Homo sapiens PSMD8 26S proteasome non-ATPase regulatory subunit 8 (entries 1 to 245 of 982)

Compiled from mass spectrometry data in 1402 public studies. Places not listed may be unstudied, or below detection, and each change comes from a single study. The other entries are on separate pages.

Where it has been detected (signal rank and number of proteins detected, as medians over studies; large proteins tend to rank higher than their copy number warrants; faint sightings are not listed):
- SW1463 cells; #420 of 8600 (1 study)
- lymphoma cell lines; #460 of 9100 (1 study)
- cultured adipocytes; #370 of 6000 (1 study)
- hESC-derived organoids; #460 of 7200 (1 study)
- brain organoids (Homo sapiens with Oropouche virus); #400 of 5200 (1 study)
- ES-2 cells; #390 of 4800 (1 study)
- NCI-H660 cells; #560 of 9500 (1 study)
- MUTZ-3 cells; #380 of 4200 (1 study)
- colon cancer cells; #470 of 6100 (1 study)
- A2780 cells; #500 of 6100 (4 studies, 340 to 1500)
- ChiPS4 cells; #400 of 3900 (1 study)
- AGS cells; #470 of 5300 (3 studies, 450 to 670)
- OV81.2 cells; #550 of 7200 (1 study)
- NIH:OVCAR-3 cells; #460 of 4900 (1 study)
- IGROV1 cells; #470 of 5200 (1 study)
- IMR-90 cells; #580 of 7500 (1 study)
- DU145 cells; #540 of 6200 (2 studies, 430 to 640)
- prostate cancer organoids; #580 of 7100 (1 study)
- HCT-15 cells; #540 of 5900 (2 studies, 470 to 610)
- KM12C cells; #590 of 6800 (1 study)
- LPS141 cells; #580 of 6600 (1 study)
- GSC456 glioblastoma stem cells; #610 of 7000 (1 study)
- cultured cancer cells; #670 of 8300 (1 study)
- SK-MEL-147 cells; #650 of 8000 (1 study)
- BLM cells; #650 of 7700 (1 study)
- trophectoderm-like cells; #690 of 8600 (1 study)
- blood outgrowth endothelial cells; #680 of 8300 (1 study)
- limbal epithelial stem cells; #480 of 4100 (1 study)
- brain endothelial cells; #700 of 8500 (1 study)
- cardiac endothelial cells; #700 of 8400 (1 study)
- A549 cells (Homo sapiens with Influenza A virus); #640 of 7100 (4 studies, 610 to 1400)
- prostate tumor orthograft (Homo sapiens with Mus musculus); #420 of 3000 (1 study)
- CaOV3 cells; #560 of 5000 (1 study)
- fibroblasts (Homo sapiens with human cytomegalovirus); #640 of 6600 (1 study)
- SKOV3-IP1 cells; #620 of 6300 (1 study)
- lung endothelial cells; #730 of 8500 (1 study)
- kidney endothelial cells; #730 of 8500 (1 study)
- SCaBER cells; #590 of 5400 (1 study)
- iPSC-derived astrocytes (Homo sapiens with JC polyomavirus); #700 of 7600 (1 study)
- OVSAHO cells; #570 of 5000 (1 study)
- GAMG cells; #680 of 7000 (2 studies, 380 to 980)
- liver endothelial cells; #760 of 8400 (1 study)
- LN-229 cells; #370 of 2000 (2 studies, 120 to 620)
- iPSC-derived midbrain dopaminergic neurons; #680 of 6800 (2 studies, 490 to 870)
- iPSC-derived dopaminergic neurons; #780 of 8800 (1 study)
- DAOY cells; #650 of 5900 (2 studies, 470 to 830)
- CD8+ CAR-T cells; #680 of 6400 (1 study)
- SK-OV-3 cells; #600 of 4800 (3 studies, 370 to 1200)
- KM12SM cells; #710 of 6700 (1 study)
- OECM-1 cells; #710 of 6700 (1 study)
- HFFF-TERT fibroblasts (Homo sapiens with human cytomegalovirus); #660 of 5800 (1 study)
- SK-MEL-2 cells; #710 of 6600 (1 study)
- dentate gyrus; #610 of 4900 (1 study)
- imBMEP-A cells; #520 of 3500 (1 study)
- blood; #400 of 2100 (2 studies, 350 to 450)
- hematopoietic stem cells; #520 of 3500 (1 study)
- LUHMES cells; #610 of 4700 (2 studies, 600 to 620)
- SEM cells; #800 of 8100 (1 study)
- neuroepithelial stem cells; #510 of 3200 (1 study)
- kidney tubular epithelial cells; #860 of 9200 (1 study)
- A549 cells (Homo sapiens with Influenza B virus); #660 of 5300 (1 study)
- EA.hy926 cells; #800 of 7900 (2 studies, 780 to 830)
- NCI-H23 cells; #670 of 5400 (2 studies, 420 to 920)
- hTERT RPE-1 cells; #770 of 7100 (3 studies, 380 to 1500)
- induced neurons; #700 of 5900 (5 studies, 480 to 1800)
- HUVEC; #730 of 6300 (6 studies, 440 to 1200)
- iPSC-derived midbrain progenitor cells; #760 of 6700 (1 study)
- differentiated neurons; #530 of 3200 (1 study)
- LN-18 cells; #440 of 2300 (1 study)
- pluripotent stem cells; #700 of 5600 (1 study)
- placenta barrier model; #790 of 7000 (1 study)
- iPSC-derived cardiac cells; #780 of 6800 (1 study)
- midbrain organoids; #630 of 4400 (2 studies, 500 to 760)
- iPSC-derived myoblasts; #720 of 5700 (1 study)
- HEL cells; #710 of 5500 (1 study)
- HLE-B3 cells; #650 of 4600 (1 study)
- SW480 cells; #780 of 6500 (9 studies, middle half 570 to 820)
- OPM-2 cells; #870 of 8100 (1 study)
- iPSC-derived retinal pigment epithelium; #840 of 7600 (1 study)
- HCC1937 cells; #620 of 4100 (1 study)
- A549-ACE2 cells; #730 of 5700 (3 studies, 670 to 1100)
- PSN1 cells; #920 of 8900 (1 study)
- EBC-1 cells; #820 of 7100 (1 study)
- PC-3 cells; #740 of 5800 (10 studies, middle half 610 to 910)
- endothelial colony forming cells; #890 of 8300 (1 study)
- HEK293 Flp-In cells; #900 of 8400 (1 study)
- choroid plexus organoids; #780 of 6300 (1 study)
- aortic endothelial cells; #770 of 6100 (2 studies, 680 to 860)
- 293T cells (Homo sapiens with Severe acute respiratory syndrome coronavirus 2); #860 of 7600 (1 study)
- A549-ACE2 cells (Homo sapiens with Severe acute respiratory syndrome coronavirus 2); #750 of 5700 (3 studies, 640 to 1100)
- LS1034 cells; #880 of 7900 (1 study)
- HEK293A cells; #660 of 4400 (1 study)
- KURAMOCHI cells; #710 of 5100 (1 study)
- LP-1 cells; #900 of 8100 (1 study)
- NCI-H2030 cells; #750 of 5600 (2 studies, 700 to 800)
- MAST109 cells; #940 of 8700 (1 study)
- HAP1 cells; #840 of 7000 (12 studies, middle half 540 to 950)
- LS180 cells; #1000 of 11000 (1 study)
- skin tumor; #810 of 6500 (1 study)
- hepatic progenitor cells; #590 of 3400 (1 study)
- stem cell-derived islets; #700 of 4700 (1 study)
- bronchoalveolar lavage fluid; #700 of 4600 (1 study)
- aortic smooth muscle cells; #750 of 5300 (1 study)
- brain microvascular endothelial cells; #730 of 4900 (5 studies, 620 to 870)
- Mast97 cells; #980 of 8700 (1 study)
- umbilical vein endothelial cells; #780 of 5600 (4 studies, 700 to 1100)
- triple-negative breast cancer cells; #500 of 2300 (1 study)
- LX-2 cells; #900 of 7300 (2 studies, 760 to 1000)
- A431 cells; #830 of 6200 (4 studies, 650 to 980)
- Ramos cells; #710 of 4500 (5 studies, 650 to 920)
- Jurkat cells; #820 of 5900 (18 studies, middle half 690 to 950)
- pericytes; #860 of 6500 (1 study)
- LNCaP cells; #750 of 5000 (8 studies, middle half 520 to 980)
- WM239A cells; #910 of 7200 (1 study)
- HEK293 cells; #800 of 5500 (52 studies, middle half 680 to 1100)
- HFF-1 cells (Homo sapiens with Human betaherpesvirus 5); #770 of 5100 (1 study)
- U251 cells; #800 of 5400 (3 studies, 650 to 830)
- astrocytes; #690 of 4000 (3 studies, 680 to 1000)
- HFFF2 cells (Homo sapiens with Human betaherpesvirus 5); #900 of 6800 (1 study)
- HT-1080 cells; #780 of 5000 (5 studies, 540 to 1100)
- CHME3 cells; #670 of 3800 (1 study)
- KCNR cells; #1000 of 8700 (1 study)
- A549 cells; #860 of 6200 (32 studies, middle half 550 to 1200)
- cancer-associated fibroblasts; #900 of 6700 (2 studies, 720 to 1100)
- SD-1 cells; #840 of 5700 (1 study)
- CD4+ CAR-T cells; #790 of 5100 (1 study)
- MEG-01 cells; #950 of 7300 (2 studies, 870 to 1000)
- MKL-1 cells (Homo sapiens with Merkel cell polyomavirus); #700 of 3900 (1 study)
- HepAD38 cells; #740 of 4400 (1 study)
- cortical plate; #570 of 2600 (1 study)
- RKO cells; #840 of 5600 (8 studies, middle half 730 to 1100)
- Merkel cell carcinoma xenograft tumor (Homo sapiens with Mus musculus); #1200 of 11000 (1 study)
- KM12 cells; #830 of 5500 (2 studies, 540 to 1100)
- induced pluripotent stem cells; #940 of 7000 (20 studies, middle half 680 to 1300)
- pelvis; #830 of 5400 (1 study)
- SH-SY5Y cells; #960 of 7100 (15 studies, middle half 740 to 1000)
- cortical organoids; #790 of 4800 (5 studies, 440 to 1000)
- stratum corneum; #680 of 3500 (1 study)
- LGG275 astrocytoma cells; #830 of 5300 (1 study)
- ReN-derived astrocytes; #550 of 2300 (1 study)
- MCF10A cells; #860 of 5600 (9 studies, middle half 750 to 1100)
- Flp-In 293 cells; #1000 of 7700 (1 study)
- fibroblasts; #870 of 5700 (6 studies, 460 to 2100)
- SeAx cells; #680 of 3500 (1 study)
- HPNE cells; #810 of 4900 (1 study)
- bronchial epithelial cells (Homo sapiens with Severe acute respiratory syndrome-related coronavirus); #850 of 5400 (1 study)
- ventricular zone; #590 of 2600 (1 study)
- skull; #750 of 4200 (2 studies, 410 to 1100)
- glioma stem cells; #980 of 7000 (3 studies, 690 to 1200)
- A375 cells; #870 of 5600 (16 studies, middle half 690 to 1000)
- HFF-1 cells; #850 of 5400 (3 studies, 800 to 1000)
- JHOC-5 cells; #970 of 6900 (2 studies, 400 to 1500)
- patient-derived tumoroids; #950 of 6600 (1 study)
- N/TERT-1 keratinocytes; #970 of 6900 (1 study)
- Hep3B2.1-7 cells; #950 of 6600 (1 study)
- SW620 cells; #830 of 5000 (6 studies, 510 to 1400)
- Calu-3 cells (Homo sapiens with Severe acute respiratory syndrome coronavirus 2); #1000 of 7400 (4 studies, 690 to 1800)
- WaGa cells (Homo sapiens with Merkel cell polyomavirus); #760 of 4200 (1 study)
- SNU-423 cells; #960 of 6600 (1 study)
- jejunal enteroids; #970 of 6700 (1 study)
- SK-MEL-28 cells; #990 of 7000 (2 studies, 900 to 1100)
- RMG-1 cells; #600 of 2500 (1 study)
- epithelial cells; #630 of 2900 (1 study)
- JeKo-1 cells; #880 of 5500 (1 study)
- neuroblastoma cells; #740 of 3800 (1 study)
- pancreatic duct-like organoids; #860 of 5200 (2 studies, 650 to 1100)
- melanoma; #1000 of 7300 (3 studies, 260 to 1300)
- K562 cells; #920 of 5900 (23 studies, middle half 720 to 1400)
- H4 neuroglioma cells; #700 of 3500 (1 study)
- BT-20 cells; #930 of 6000 (2 studies, 560 to 1300)
- iPSC-derived skeletal muscle cells; #410 of 1200 (1 study)
- SNU-C5 cells (Homo sapiens with Escherichia coli); #1100 of 9100 (1 study)
- bone marrow mesenchymal stem cells; #760 of 4000 (3 studies, 530 to 850)
- MIA PaCa-2 cells; #860 of 5100 (13 studies, middle half 730 to 1100)
- 1321N1 cells; #1300 of 11000 (1 study)
- SK-HEP-1 cells; #740 of 3600 (1 study)
- OVCAR-3 cells; #1100 of 8700 (2 studies, 1000 to 1300)
- MelJuSo cells; #870 of 5000 (2 studies, 810 to 920)
- iPSC-derived cardiomyocyte differentiation culture; #810 of 4400 (1 study)
- MDA-MB-415 cells; #780 of 4000 (1 study)
- pheochromocytoma cells; #740 of 3600 (1 study)
- HCT116 cells; #890 of 5300 (33 studies, middle half 750 to 1100)
- mobilized peripheral blood CD34+ cells; #1100 of 8300 (1 study)
- THP-1 cells (Homo sapiens with Semliki Forest virus); #860 of 4900 (1 study)
- HEK293T cells; #910 of 5400 (43 studies, middle half 720 to 1100)
- valve interstitial cells; #1100 of 7600 (1 study)
- liver sinusoidal endothelial cells; #1000 of 6800 (1 study)
- H441 cells; #1100 of 7600 (3 studies, 970 to 1200)
- osteosarcoma cells; #1000 of 7100 (1 study)
- A673 cells; #960 of 5900 (2 studies, 660 to 1300)
- esophagus; #950 of 5800 (3 studies, 850 to 1500)
- U-87 MG cells; #900 of 5200 (4 studies, 790 to 1000)
- OKF6/TERT1 cells; #800 of 4100 (1 study)
- LNCaP AI cells; #1000 of 6700 (1 study)
- Calu-3 cells; #1100 of 7400 (2 studies, 680 to 1500)
- epidermis of skin equivalent; #760 of 3700 (1 study)
- SU.86.86 cells; #1100 of 7900 (1 study)
- LS174T cells; #870 of 4700 (2 studies, 860 to 870)
- epiretinal membrane; #430 of 1200 (1 study)
- Purkinje cells; #740 of 3400 (1 study)
- NT2-D1 cells; #880 of 4800 (1 study)
- osteoblasts; #1100 of 7100 (1 study)
- olfactory neuroepithelial cells; #680 of 2900 (1 study)
- NCI-H1975 cells; #940 of 5500 (2 studies, 660 to 1200)
- giant cell tumor of bone cells; #1100 of 7000 (1 study)
- 293T cells; #930 of 5400 (2 studies, 870 to 980)
- SNU-C5 cells; #1100 of 8000 (1 study)
- SK-N-BE(2) cells; #1000 of 6600 (2 studies, 940 to 1100)
- SF188 cells; #670 of 2800 (1 study)
- H1299 cells; #1100 of 7300 (3 studies, 600 to 1100)
- A375R cells; #960 of 5600 (1 study)
- intestinal epithelial cell monolayers; #940 of 5500 (1 study)
- glioblastoma cells; #900 of 5000 (6 studies, 560 to 1100)
- GP2d cells; #1000 of 6200 (1 study)
- hepatic stellate cells; #1000 of 6400 (1 study)
- iPSC-derived neural cells; #1200 of 8300 (1 study)
- NT2 cells; #1000 of 6100 (2 studies, 960 to 1000)
- neural stem cells; #1200 of 8400 (2 studies, 610 to 1700)
- MRC-5 cells; #880 of 4700 (2 studies, 570 to 1200)
- THP-1 macrophages (Homo sapiens with Vaccinia virus); #1100 of 7200 (1 study)
- bone marrow plasma cells; #990 of 5900 (1 study)
- Ewing sarcoma cells; #1100 of 7300 (1 study)
- RD cells; #1100 of 7700 (2 studies, 860 to 1400)
- articular chondrocytes; #1100 of 7200 (1 study)
- neural progenitor cells; #810 of 4000 (6 studies, 220 to 1400)
- bone marrow mesenchymal stromal cells; #900 of 4800 (2 studies, 670 to 1100)
- hepatocyte-like cells; #740 of 3300 (1 study)
- differentiated neural progenitor cells; #990 of 5900 (1 study)
- leukemic stem/progenitor cells; #1100 of 7800 (1 study)
- bone marrow mesenchymal progenitor cells; #760 of 3500 (1 study)
- gastric cancer cell lines; #1100 of 7500 (1 study)
- ECRF24 cells; #750 of 3300 (1 study)
- microglia; #1100 of 7200 (1 study)
- lentoid bodies; #1200 of 8700 (1 study)
- sperm; #670 of 2600 (9 studies, middle half 530 to 840)
- dermal lymphatic endothelial cells; #890 of 4600 (1 study)
- bronchial epithelial cells (Homo sapiens with Severe acute respiratory syndrome coronavirus 2); #960 of 5400 (1 study)
- rectal cancer; #830 of 4000 (1 study)
- myotubes; #770 of 3500 (2 studies, 560 to 980)
- red blood cells; #390 of 880 (2 studies, 360 to 420)
- 2102Ep cells; #740 of 3200 (1 study)
- trophoblast stem cells; #950 of 5200 (2 studies, 580 to 1300)
- AC16 cells; #1100 of 6500 (2 studies, 980 to 1100)
- temporal cortex; #920 of 4800 (2 studies, 810 to 1000)
- OE19 cells; #750 of 3200 (1 study)